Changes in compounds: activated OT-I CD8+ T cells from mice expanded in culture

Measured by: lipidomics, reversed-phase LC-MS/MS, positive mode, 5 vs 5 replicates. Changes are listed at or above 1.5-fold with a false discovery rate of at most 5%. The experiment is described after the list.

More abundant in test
Molecule,Fold,Replicates agreeing
PE O-36:2,13-fold,5/5
PE O-16:0_18:1,11-fold,5/5
PE P-16:0_16:1,10-fold,5/5
PE O-36:1,9.8-fold,5/5
SM 38:0;O2,8.4-fold,5/5
SM 39:1;O3,7.5-fold,5/5
PE O-18:0_20:3,7.2-fold,5/5
SM 40:1;O3,7.1-fold,5/5
PE P-18:1_20:2 or PE O-18:2_20:2,6.9-fold,5/5
PE O-16:0_20:3,6.8-fold,5/5
SM 42:2;O3,6.8-fold,5/5
SM 41:1;O3,6.7-fold,5/5
SM 42:0;O2,6.5-fold,5/5
SM 40:0;O2,6.4-fold,5/5
SM 36:0;O2,6.3-fold,5/5
PE 16:1_18:1,6-fold,5/5
PE 18:1_18:1,5.9-fold,5/5
PE 16:0_16:1,5.9-fold,5/5
PE O-40:7,5.6-fold,5/5
PE 24:0_18:1,5.3-fold,5/5
PE O-18:1_20:3,5.1-fold,5/5
PE 17:1_18:1,4.8-fold,5/5
SM 42:1;O3,4.8-fold,5/5
LPE 18:1,4.4-fold,5/5
PE O-38:1,4.4-fold,5/5
PE O-18:2_18:2,4.4-fold,5/5
PE 16:0_18:1,4.4-fold,5/5
TG 18:0_24:0_18:1,4.4-fold,5/5
PE O-16:0_20:5,4.3-fold,5/5
PE P-18:1_18:1,4.2-fold,5/5
PE 18:0_18:1,4.1-fold,5/5
TG 16:0_18:0_24:0,3.9-fold,5/5
PE O-20:2_20:4,3.7-fold,5/5
MePC 42:2,3.7-fold,5/5
SM 42:1;O2,3.6-fold,5/5
PE 18:1_24:1,3.6-fold,5/5
PE 18:1_18:2,3.6-fold,5/5
SM 38:1;O2,3.6-fold,5/5
SM 44:4;O2,3.5-fold,5/5
TG 16:0_16:0_26:1,3.4-fold,5/5
PE 18:0_18:2,3.4-fold,5/5
SM 36:3;O2,3.3-fold,5/5
SM 44:2;O2,3.2-fold,5/5
PE 34:2,3.2-fold,5/5
TG 20:0_14:1_26:1,3.1-fold,5/5
MePC 40:1,3-fold,5/5
Coenzyme Q8,3-fold,5/5
SM 34:0;O2,3-fold,5/5
PE O-18:0_22:5,3-fold,5/5
SM 38:4;O2,2.9-fold,5/5
PE O-17:1_20:3,2.8-fold,5/5
TG 16:0_16:0_24:0,2.8-fold,4/5
SM 40:1;O2,2.8-fold,5/5
TG 16:0_18:1_24:1,2.8-fold,5/5
TG 18:0_20:0_18:1,2.7-fold,5/5
LPE 18:0,2.7-fold,5/5
SM 32:0;O2,2.5-fold,5/5
SM 36:1;O2,2.5-fold,5/5
MePC 42:3,2.5-fold,5/5
TG 18:1_18:1_24:1,2.5-fold,5/5
PE O-18:0_22:4,2.4-fold,5/5
SM 38:2;O2,2.4-fold,5/5
SM 37:1;O2,2.3-fold,5/5
MePC 40:5,2.2-fold,5/5
TG 18:0_18:1_20:1,2.1-fold,5/5
TG 12:0_12:0_16:0,2.1-fold,5/5
TG 18:0_18:0_18:1,2.1-fold,5/5
SM 43:4;O3,2.1-fold,5/5
MePC 50:15,2-fold,5/5
TG 17:1_18:1_24:1,2-fold,5/5
TG 18:1_18:1_22:1,2-fold,5/5
SM 41:1;O2,2-fold,5/5
MePC 32:4,2-fold,5/5
PE O-18:0_20:2,2-fold,5/5
SM 43:4;O2,2-fold,5/5
TG 16:0_18:0_21:1,2-fold,5/5
SM 43:2;O2,2-fold,5/5
PE 18:0_22:5,1.9-fold,5/5
SM 39:1;O2,1.9-fold,5/5
TG 12:0_14:0_16:0,1.9-fold,5/5
PE O-16:0_22:4,1.8-fold,5/5
TG 18:0_18:1_24:4,1.8-fold,5/5
PE 20:5_18:1,1.8-fold,5/5
SM 42:2;O2,1.8-fold,5/5
SM 42:4;O2,1.7-fold,5/5
TG 16:0_18:1_15:2,1.7-fold,5/5
TG 16:0_18:1_23:1,1.7-fold,5/5
TG 16:0_18:0_18:1,1.6-fold,5/5
TG 18:0_18:1_18:1,1.6-fold,5/5
SM 34:1;O3,1.6-fold,5/5
TG 16:0_18:0_19:1,1.6-fold,5/5
PE P-18:1_20:1,1.5-fold,5/5
PE 22:6_16:0,1.5-fold,5/5
SM 16:1;O2/24:2,1.5-fold,5/5
Cer 18:0;O/24:0,1.5-fold,5/5
SM 35:1;O2,1.5-fold,5/5
PC 24:0_18:1,1.5-fold,5/5
Cer 18:0;O/20:0,1.5-fold,5/5

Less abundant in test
Compound,Fold,Replicates agreeing
PE P-17:0_20:4,15-fold,5/5
PC O-36:0,14-fold,5/5
PC O-18:3_22:5,13-fold,5/5
PC O-36:4,12-fold,5/5
PC O-36:3,12-fold,5/5
PC O-18:1_20:4,12-fold,5/5
PC O-38:4,12-fold,5/5
PC O-20:5_18:0,10-fold,5/5
PC O-18:0_20:4,10-fold,5/5
PC O-18:0_20:3,10-fold,5/5
PC O-40:4,9.8-fold,5/5
PC O-18:0_22:5,9.6-fold,5/5
PC O-18:1_22:6,7.7-fold,5/5
DG 16:0_20:3,7.6-fold,5/5
PC O-18:0_22:6,6.7-fold,5/5
DG 16:0_18:2,6.7-fold,5/5
PC O-40:2,6.6-fold,5/5
PC O-18:3_18:0,6.6-fold,5/5
DG 14:0_16:0,6.4-fold,5/5
PC O-17:0_18:1,6.3-fold,5/5
DG 17:0_18:1,6.2-fold,5/5
PC O-18:0_16:0,6.2-fold,5/5
Hex2Cer 18:1;O2/16:0,6-fold,5/5
DG 17:1_18:1,5.9-fold,5/5
TG O-36:2_22:5,5.8-fold,5/5
PC O-16:0_18:2,5.8-fold,5/5
PC O-38:6,5.6-fold,5/5
TG O-11:0_22:6_19:0,5.5-fold,5/5
PC O-33:0,5.3-fold,5/5
PC O-38:1,4.9-fold,5/5
DG 16:0_22:5,4.9-fold,5/5
LPC O-16:0,4.9-fold,5/5
TG O-18:0_16:0_22:6,4.9-fold,5/5
DG 18:0_18:2,4.8-fold,5/5
Hex2Cer 18:1;O2/22:0,4.7-fold,5/5
HexCer 18:2;O2/24:1,4.7-fold,5/5
Hex2Cer 18:1;O2/24:1,4.6-fold,5/5
DG 18:1_18:2,4.6-fold,5/5
PC O-16:0_16:0,4.5-fold,5/5
PC O-18:1_18:1,4.5-fold,5/5
DG 16:1_18:1,4.4-fold,5/5
PC O-35:2,4.4-fold,5/5
PC O-29:1_11:0,4.1-fold,5/5
DG 18:1_22:5,3.8-fold,5/5
Cer 18:2;O/16:0,3.8-fold,5/5
PC O-18:0_18:1,3.7-fold,5/5
PC O-33:1,3.6-fold,5/5
PC O-31:0,3.6-fold,5/5
TG O-5:0_16:0_12:1,3.5-fold,5/5
PC O-34:1,3.4-fold,5/5
PC 16:1_18:2,3.4-fold,5/5
PC 16:0_20:5,3.4-fold,5/5
SPB 18:1;O2,3.3-fold,5/5
DG 18:1_22:6,3.2-fold,5/5
TG O-20:3_14:0_16:0,3.2-fold,5/5
DG 16:0_24:0,3.1-fold,5/5
Cer 18:3;O/16:0,3.1-fold,5/5
PC O-32:1,3.1-fold,5/5
SPB 18:2;O2,3-fold,5/5
PC 16:0_20:4,2.9-fold,5/5
DG 18:0_20:3,2.8-fold,5/5
Hex2Cer 18:1;O2/24:0,2.8-fold,5/5
DG 18:1_22:1,2.7-fold,5/5
PC 40:4,2.7-fold,5/5
Cer 18:0;O/16:0,2.7-fold,5/5
PC 18:0_20:4,2.6-fold,5/5
CAR 16:0,2.5-fold,5/5
DG 18:0_22:5,2.5-fold,5/5
PC 36:0,2.5-fold,5/5
CAR 16:1,2.5-fold,5/5
Cer 18:2;O/24:1,2.4-fold,5/5
CAR 15:0,2.4-fold,5/5
DG 30:0_20:4,2.4-fold,5/5
TG O-18:0_18:0_22:5,2.3-fold,5/5
PC 18:1_19:2,2.3-fold,5/5
Cer 18:0;O2/16:0,2.3-fold,5/5
PC 26:3_10:0,2.2-fold,5/5
PC 16:0_22:6,2.2-fold,5/5
PC 18:0_22:5,2.2-fold,5/5
PC 18:1_20:4,2.2-fold,5/5
Cer 18:0;O2/22:0,2.1-fold,5/5
PC 36:5,2-fold,5/5
Cer 18:3;O/24:0,2-fold,5/5
Cer 18:0;O2/23:0,2-fold,5/5
PC 16:0_16:0,2-fold,5/5
PC 18:0_22:6,1.9-fold,5/5
PC 20:5_20:0,1.9-fold,5/5
PC 16:0_18:0,1.8-fold,5/5
PC 18:1_20:3,1.8-fold,5/5
PC 16:0_18:2,1.8-fold,5/5
PC 15:0_16:0,1.8-fold,5/5
PC 18:1_20:5,1.8-fold,5/5
TG 16:0_16:0_22:6,1.8-fold,5/5
Cer 18:2;O/23:1,1.8-fold,5/5
CAR 18:1,1.7-fold,5/5
PC 18:0_20:3,1.7-fold,5/5
Cer 18:0;O2/26:0,1.7-fold,5/5
HexCer 42:4;O2,1.7-fold,5/5
PC 33:0,1.7-fold,5/5
PC 23:2_11:1,1.7-fold,5/5
Cer 18:2;O/22:0,1.7-fold,5/5
PC 17:1_18:1,1.6-fold,5/5
PC 18:1_22:5,1.6-fold,5/5
DG 18:1_20:2,1.6-fold,5/5
Cer 18:2;O/24:2,1.6-fold,5/5
SPH 17:0;O2,1.6-fold,5/5
Cer 18:3;O/24:1,1.6-fold,5/5
HexCer 42:1;O3,1.5-fold,5/5

What differed: phosphoethanolamine (5 days) vs control medium. Activated mouse OT-I CD8+ T cells were cultured in RPMI with IL-2. For the final 5 days before harvest on day 7, the medium carried phosphoethanolamine (pEtn) at the level measured in tumour interstitial fluid. pEtn is a head-group precursor in the CDP-ethanolamine route to phosphatidylethanolamine, which consumes diacylglycerol or its ether-linked counterpart.

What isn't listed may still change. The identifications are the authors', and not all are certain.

Ether-linked PE species and saturated or hydroxylated sphingomyelins are among the largest increases. Ether-linked PC species and several diacylglycerols decrease, by up to twentyfold. The drop in diacylglycerol matches the study's model that pEtn depletes this second messenger in T cells.